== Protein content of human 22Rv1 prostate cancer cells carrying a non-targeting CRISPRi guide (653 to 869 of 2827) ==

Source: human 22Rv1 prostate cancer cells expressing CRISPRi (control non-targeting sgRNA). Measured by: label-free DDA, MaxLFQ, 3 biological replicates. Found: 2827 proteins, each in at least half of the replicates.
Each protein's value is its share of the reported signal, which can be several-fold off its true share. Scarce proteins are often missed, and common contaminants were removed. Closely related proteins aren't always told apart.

Rank,Gene,Accession,Description,Share (%)
653,MKI67,P46013,Proliferation marker protein Ki-67,0.027
654,ARPC1A,Q92747,Actin-related protein 2/3 complex subunit 1A,0.026
655,SRSF1,Q07955,Serine/arginine-rich splicing factor 1,0.026
656,MCCC2,Q9HCC0,"Methylcrotonoyl-CoA carboxylase beta chain, mitochondrial",0.026
657,DPP7,Q9UHL4,Dipeptidyl peptidase 2,0.026
658,RAB7A,P51149,Ras-related protein Rab-7a,0.026
659,ABCD3,P28288,ATP-binding cassette sub-family D member 3,0.026
660,NUDT21,O43809,Cleavage and polyadenylation specificity factor subunit 5,0.026
661,ELOC,Q15369,Elongin-C,0.026
662,UBE2T,Q9NPD8,Ubiquitin-conjugating enzyme E2 T,0.026
663,BSG,P35613,Basigin,0.026
664,DCTN2,Q13561,Dynactin subunit 2,0.026
665,GSPT1,P15170,Eukaryotic peptide chain release factor GTP-binding subunit ERF3A,0.026
666,PSMD11,O00231,26S proteasome non-ATPase regulatory subunit 11,0.026
667,RALY,Q9UKM9,RNA-binding protein Raly,0.026
668,PFKL,P17858,"ATP-dependent 6-phosphofructokinase, liver type",0.026
669,TLN1,Q9Y490,Talin-1,0.026
670,MRPL15,Q9P015,Large ribosomal subunit protein uL15m,0.026
671,ADK,P55263,Adenosine kinase,0.026
672,EBP,Q15125,"3-beta-hydroxysteroid-Delta(8),Delta(7)-isomerase",0.026
673,SF3B3,Q15393,Splicing factor 3B subunit 3,0.026
674,DNM1L,O00429,Dynamin-1-like protein,0.026
675,YWHAQ,P27348,14-3-3 protein theta,0.026
676,TFRC,P02786,Transferrin receptor protein 1,0.026
677,SLC25A1,P53007,"Tricarboxylate transport protein, mitochondrial",0.025
678,TIPRL,O75663,TIP41-like protein,0.025
679,SRRM2,Q9UQ35,Serine/arginine repetitive matrix protein 2,0.025
680,ERP44,Q9BS26,Endoplasmic reticulum resident protein 44,0.025
681,DEK,P35659,Protein DEK,0.025
682,MCM4,P33991,DNA replication licensing factor MCM4,0.025
683,RBM8A,Q9Y5S9,RNA-binding protein 8A,0.025
684,VBP1,P61758,Prefoldin subunit 3,0.025
685,GNS,P15586,N-acetylglucosamine-6-sulfatase,0.025
686,SEC23B,Q15437,Protein transport protein Sec23B,0.025
687,VAPB,O95292,Vesicle-associated membrane protein-associated protein B/C,0.025
688,HK1,P19367,Hexokinase-1,0.025
689,CRIP1,P50238,Cysteine-rich protein 1,0.025
690,NACA,E9PAV3,"Nascent polypeptide-associated complex subunit alpha, muscle-specific form",0.025
691,SUCLG2,Q96I99,"Succinate--CoA ligase [GDP-forming] subunit beta, mitochondrial",0.025
692,HEBP2,Q9Y5Z4,Heme-binding protein 2,0.025
693,SLIRP,Q9GZT3,"SRA stem-loop-interacting RNA-binding protein, mitochondrial",0.025
694,TMED4,Q7Z7H5,Transmembrane emp24 domain-containing protein 4,0.025
695,CORO1B,Q9BR76,Coronin-1B,0.025
696,EIF4A3,P38919,Eukaryotic initiation factor 4A-III,0.025
697,RPA2,P15927,Replication protein A 32 kDa subunit,0.025
698,AKR7A2,O43488,Aflatoxin B1 aldehyde reductase member 2,0.025
699,RAB5C,P51148,Ras-related protein Rab-5C,0.025
700,RO60,P10155,RNA-binding protein RO60,0.025
701,SF3B2,Q13435,Splicing factor 3B subunit 2,0.025
702,HSD17B4,P51659,Peroxisomal multifunctional enzyme type 2,0.025
703,COPB2,P35606,Coatomer subunit beta',0.025
704,AKR1C2,P52895,Aldo-keto reductase family 1 member C2,0.025
705,PSMB5,P28074,Proteasome subunit beta type-5,0.025
706,MRPL12,P52815,Large ribosomal subunit protein bL12m,0.024
707,DNAJC8,O75937,DnaJ homolog subfamily C member 8,0.024
708,CYB5R3,P00387,NADH-cytochrome b5 reductase 3,0.024
709,TXNL1,O43396,Thioredoxin-like protein 1,0.024
710,MTAP,Q13126,S-methyl-5'-thioadenosine phosphorylase,0.024
711,NAP1L4,Q99733,Nucleosome assembly protein 1-like 4,0.024
712,MAT2A,P31153,S-adenosylmethionine synthase isoform type-2,0.024
713,NDRG1,Q92597,Protein NDRG1,0.024
714,SAFB,Q15424,Scaffold attachment factor B1,0.024
715,ABHD14B,Q96IU4,Putative protein-lysine deacylase ABHD14B,0.024
716,ACP1,P24666,Low molecular weight phosphotyrosine protein phosphatase,0.024
717,RUVBL2,Q9Y230,RuvB-like 2,0.024
718,CNDP2,Q96KP4,Cytosolic non-specific dipeptidase,0.024
719,MVP,Q14764,Major vault protein,0.024
720,CNPY2,Q9Y2B0,Protein canopy homolog 2,0.024
721,SSB,P05455,Lupus La protein,0.024
722,PBK,Q96KB5,Lymphokine-activated killer T-cell-originated protein kinase,0.024
723,AIMP1,Q12904,Aminoacyl tRNA synthase complex-interacting multifunctional protein 1,0.024
724,EIF4H,Q15056,Eukaryotic translation initiation factor 4H,0.024
725,MAP2,P11137,Microtubule-associated protein 2,0.024
726,SEPTIN2,Q15019,Septin-2,0.024
727,LONP1,P36776,"Lon protease homolog, mitochondrial",0.024
728,PDCD4,Q53EL6,Programmed cell death protein 4,0.023
729,U2AF1,Q01081,Splicing factor U2AF 35 kDa subunit,0.023
730,GMFB,P60983,Glia maturation factor beta,0.023
731,TNPO1,Q92973,Transportin-1,0.023
732,YBX3,P16989,Y-box-binding protein 3,0.023
733,EMD,P50402,Emerin,0.023
734,AP2M1,Q96CW1,AP-2 complex subunit mu,0.023
735,SEC24B,O95487,Protein transport protein Sec24B,0.023
736,PSMD7,P51665,26S proteasome non-ATPase regulatory subunit 7,0.023
737,XPO1,O14980,Exportin-1,0.023
738,PSAP,P07602,Prosaposin,0.023
739,SPCS2,Q15005,Signal peptidase complex subunit 2,0.023
740,LASP1,Q14847,LIM and SH3 domain protein 1,0.023
741,ZNF638,Q14966,Zinc finger protein 638,0.023
742,RAD23B,P54727,UV excision repair protein RAD23 homolog B,0.023
743,PSMC4,P43686,26S proteasome regulatory subunit 6B,0.023
744,PSIP1,O75475,PC4 and SFRS1-interacting protein,0.023
745,UCHL5,Q9Y5K5,Ubiquitin carboxyl-terminal hydrolase isozyme L5,0.023
746,VCL,P18206,Vinculin,0.023
747,CPSF6,Q16630,Cleavage and polyadenylation specificity factor subunit 6,0.023
748,DCTPP1,Q9H773,dCTP pyrophosphatase 1,0.023
749,SRI,P30626,Sorcin,0.022
750,CYP51A1,Q16850,Lanosterol 14-alpha demethylase,0.022
751,DCPS,Q96C86,m7GpppX diphosphatase,0.022
752,CIRBP,Q14011,Cold-inducible RNA-binding protein,0.022
753,COPS3,Q9UNS2,COP9 signalosome complex subunit 3,0.022
754,ACTR1A,P61163,Alpha-centractin,0.022
755,CYB5A,P00167,Cytochrome b5,0.022
756,PFKM,P08237,"ATP-dependent 6-phosphofructokinase, muscle type",0.022
757,VDAC3,Q9Y277,Non-selective voltage-gated ion channel VDAC3,0.022
758,HSPA4,P34932,Heat shock 70 kDa protein 4,0.022
759,SMARCA5,O60264,SWI/SNF-related matrix-associated actin-dependent regulator of chromatin subfamily A member 5,0.022
760,GNB2,P62879,Guanine nucleotide-binding protein G(I)/G(S)/G(T) subunit beta-2,0.022
761,LRRC47,Q8N1G4,Leucine-rich repeat-containing protein 47,0.022
762,TXNDC12,O95881,Thioredoxin domain-containing protein 12,0.022
763,AHSA1,O95433,Activator of 90 kDa heat shock protein ATPase homolog 1,0.022
764,HNRNPUL1,Q9BUJ2,Heterogeneous nuclear ribonucleoprotein U-like protein 1,0.022
765,PUF60,Q9UHX1,Poly(U)-binding-splicing factor PUF60,0.022
766,RHOC,P08134,Rho-related GTP-binding protein RhoC,0.022
767,SNRNP40,Q96DI7,U5 small nuclear ribonucleoprotein 40 kDa protein,0.022
768,SNRNP70,P08621,U1 small nuclear ribonucleoprotein 70 kDa,0.022
769,AIFM1,O95831,"Apoptosis-inducing factor 1, mitochondrial",0.022
770,NDUFA9,Q16795,"NADH dehydrogenase [ubiquinone] 1 alpha subcomplex subunit 9, mitochondrial",0.022
771,PSME3,P61289,Proteasome activator complex subunit 3,0.022
772,SF3B1,O75533,Splicing factor 3B subunit 1,0.022
773,IDH3A,P50213,"Isocitrate dehydrogenase [NAD] subunit alpha, mitochondrial",0.022
774,CAMK2G,Q13555,Calcium/calmodulin-dependent protein kinase type II subunit gamma,0.022
775,SEC61B,P60468,Protein transport protein Sec61 subunit beta,0.022
776,OTUB1,Q96FW1,Ubiquitin thioesterase OTUB1,0.022
777,RTN4,Q9NQC3,Reticulon-4,0.022
778,MARCKSL1,P49006,MARCKS-related protein,0.022
779,SEC23A,Q15436,Protein transport protein Sec23A,0.022
780,RBM4,Q9BWF3,RNA-binding protein 4,0.022
781,SORD,Q00796,Sorbitol dehydrogenase,0.022
782,CSDE1,O75534,Cold shock domain-containing protein E1,0.022
783,EIF6,P56537,Eukaryotic translation initiation factor 6,0.022
784,EIF3F,O00303,Eukaryotic translation initiation factor 3 subunit F,0.022
785,TXNDC5,Q8NBS9,Thioredoxin domain-containing protein 5,0.021
786,HEXB,P07686,Beta-hexosaminidase subunit beta,0.021
787,LMAN2,Q12907,Vesicular integral-membrane protein VIP36,0.021
788,NOP58,Q9Y2X3,Nucleolar protein 58,0.021
789,UBR4,Q5T4S7,E3 ubiquitin-protein ligase UBR4,0.021
790,BCAP31,P51572,B-cell receptor-associated protein 31,0.021
791,MCM3,P25205,DNA replication licensing factor MCM3,0.021
792,PDAP1,Q13442,28 kDa heat- and acid-stable phosphoprotein,0.021
793,NSF,P46459,Vesicle-fusing ATPase,0.021
794,GTF2I,P78347,General transcription factor II-I,0.021
795,SYNCRIP,O60506,Heterogeneous nuclear ribonucleoprotein Q,0.021
796,UBE2V1,Q13404,Ubiquitin-conjugating enzyme E2 variant 1,0.021
797,SNRPA1,P09661,U2 small nuclear ribonucleoprotein A',0.021
798,SLC25A4,P12235,ADP/ATP translocase 1,0.021
799,RNPEP,Q9H4A4,Aminopeptidase B,0.021
800,SRSF6,Q13247,Serine/arginine-rich splicing factor 6,0.021
801,DDX6,P26196,Probable ATP-dependent RNA helicase DDX6,0.021
802,UBA3,Q8TBC4,NEDD8-activating enzyme E1 catalytic subunit,0.021
803,GCLC,P48506,Glutamate--cysteine ligase catalytic subunit,0.021
804,MCM7,P33993,DNA replication licensing factor MCM7,0.021
805,GRHPR,Q9UBQ7,Glyoxylate reductase/hydroxypyruvate reductase,0.021
806,RPN2,P04844,Dolichyl-diphosphooligosaccharide--protein glycosyltransferase subunit 2,0.021
807,NPEPPS,P55786,Puromycin-sensitive aminopeptidase,0.021
808,PSMD4,P55036,26S proteasome non-ATPase regulatory subunit 4,0.021
809,CAP1,Q01518,Adenylyl cyclase-associated protein 1,0.021
810,CLTB,P09497,Clathrin light chain B,0.021
811,GNB1,P62873,Guanine nucleotide-binding protein G(I)/G(S)/G(T) subunit beta-1,0.021
812,ABHD11,Q8NFV4,sn-1-specific diacylglycerol lipase ABHD11,0.021
813,CYB5R1,Q9UHQ9,NADH-cytochrome b5 reductase 1,0.021
814,PRKACA,P17612,cAMP-dependent protein kinase catalytic subunit alpha,0.021
815,DOCK5,Q9H7D0,Dedicator of cytokinesis protein 5,0.021
816,IVD,P26440,"Isovaleryl-CoA dehydrogenase, mitochondrial",0.021
817,GSTO1,P78417,Glutathione S-transferase omega-1,0.021
818,SUMF2,Q8NBJ7,Inactive C-alpha-formylglycine-generating enzyme 2,0.021
819,ARHGAP1,Q07960,Rho GTPase-activating protein 1,0.021
820,CAPRIN1,Q14444,Caprin-1,0.021
821,PDXK,O00764,Pyridoxal kinase,0.021
822,NIPSNAP2,O75323,Protein NipSnap homolog 2,0.02
823,CLU,P10909,Clusterin,0.02
824,OXCT1,P55809,"Succinyl-CoA:3-ketoacid coenzyme A transferase 1, mitochondrial",0.02
825,LAMP2,P13473,Lysosome-associated membrane glycoprotein 2,0.02
826,ATL3,Q6DD88,Atlastin-3,0.02
827,SARG,Q9BW04,Specifically androgen-regulated gene protein,0.02
828,PDCD5,O14737,Programmed cell death protein 5,0.02
829,DLAT,P10515,"Dihydrolipoyllysine-residue acetyltransferase component of pyruvate dehydrogenase complex, mitochondrial",0.02
830,MYBBP1A,Q9BQG0,Myb-binding protein 1A,0.02
831,EIF2S3,P41091,Eukaryotic translation initiation factor 2 subunit 3,0.02
832,ELOB,Q15370,Elongin-B,0.02
833,GLOD4,Q9HC38,Glyoxalase domain-containing protein 4,0.02
834,EPM2AIP1,Q7L775,EPM2A-interacting protein 1,0.02
835,POLR2A,P24928,DNA-directed RNA polymerase II subunit RPB1,0.02
836,TUBG1,P23258,Tubulin gamma-1 chain,0.02
837,VPS35,Q96QK1,Vacuolar protein sorting-associated protein 35,0.02
838,COPZ1,P61923,Coatomer subunit zeta-1,0.02
839,DYNLL1,P63167,"Dynein light chain 1, cytoplasmic",0.02
840,SNRPD3,P62318,Small nuclear ribonucleoprotein Sm D3,0.02
841,U2SURP,O15042,U2 snRNP-associated SURP motif-containing protein,0.02
842,PCMT1,P22061,Protein-L-isoaspartate(D-aspartate) O-methyltransferase,0.02
843,UBE2D3,P61077,Ubiquitin-conjugating enzyme E2 D3,0.02
844,DNM2,P50570,Dynamin-2,0.02
845,ALDH6A1,Q02252,"Methylmalonate-semialdehyde/malonate-semialdehyde dehydrogenase [acylating], mitochondrial",0.02
846,RBMX,P38159,"RNA-binding motif protein, X chromosome",0.02
847,IPO5,O00410,Importin-5,0.02
848,LMAN1,P49257,Protein ERGIC-53,0.02
849,PTMA,P06454,Prothymosin alpha,0.02
850,ALDH4A1,P30038,"Delta-1-pyrroline-5-carboxylate dehydrogenase, mitochondrial",0.02
851,COQ6,Q9Y2Z9,"Ubiquinone biosynthesis monooxygenase COQ6, mitochondrial",0.02
852,RAB2A,P61019,Ras-related protein Rab-2A,0.019
853,PCNP,Q8WW12,PEST proteolytic signal-containing nuclear protein,0.019
854,MAPRE2,Q15555,Microtubule-associated protein RP/EB family member 2,0.019
855,IGF2BP3,O00425,Insulin-like growth factor 2 mRNA-binding protein 3,0.019
856,CPT2,P23786,"Carnitine O-palmitoyltransferase 2, mitochondrial",0.019
857,RBM12,Q9NTZ6,RNA-binding protein 12,0.019
858,UBTF,P17480,Nucleolar transcription factor 1,0.019
859,PTPN11,Q06124,Tyrosine-protein phosphatase non-receptor type 11,0.019
860,RALA,P11233,Ras-related protein Ral-A,0.019
861,COPS5,Q92905,COP9 signalosome complex subunit 5,0.019
862,P4HA1,P13674,Prolyl 4-hydroxylase subunit alpha-1,0.019
863,KLC2,Q9H0B6,Kinesin light chain 2,0.019
864,PRPS1,P60891,Ribose-phosphate pyrophosphokinase 1,0.019
865,FBL,P22087,rRNA 2'-O-methyltransferase fibrillarin,0.019
866,RAB21,Q9UL25,Ras-related protein Rab-21,0.019
867,EIF3G,O75821,Eukaryotic translation initiation factor 3 subunit G,0.019
868,RNPS1,Q15287,RNA-binding protein with serine-rich domain 1,0.019
869,NAA10,P41227,N-alpha-acetyltransferase 10,0.019